## PI 18:1_19:1

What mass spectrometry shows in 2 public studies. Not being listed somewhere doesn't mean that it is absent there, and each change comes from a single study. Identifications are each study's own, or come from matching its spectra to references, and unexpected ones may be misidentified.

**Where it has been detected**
* A549 cells (Homo sapiens) [1 study]
* A549 cells (Homo sapiens with Rickettsia parkeri) [1 study]
* brown adipose tissue (Mus musculus) [1 study]
* ear skin (Mus musculus) [1 study]